**Cricetulus griseus I79_017867 (Prolyl endopeptidase)**

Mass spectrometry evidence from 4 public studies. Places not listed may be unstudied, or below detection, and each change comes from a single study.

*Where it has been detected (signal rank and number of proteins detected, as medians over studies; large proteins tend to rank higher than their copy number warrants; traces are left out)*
  V79 cells | no. 410 of 2200 (1 study)
  CHO-K1 cells | no. 620 of 4400 (3 studies, 260 to 800)
  CHO-K1GS cells | no. 2000 of 4700 (1 study)